## TPM2, Tropomyosin 2 in Felis catus [A0ABI7X2U1]

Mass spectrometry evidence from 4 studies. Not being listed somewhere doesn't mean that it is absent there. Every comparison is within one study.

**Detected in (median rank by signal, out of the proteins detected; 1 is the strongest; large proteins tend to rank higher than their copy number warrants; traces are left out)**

- skeletal muscle | no. 86 of 2100 (1 study)
- renal medulla | no. 280 of 2400 (1 study)
- heart | no. 190 of 530 (1 study)
- renal cortex | no. 450 of 2600 (1 study)
- oocytes | no. 1800 of 3200 (1 study)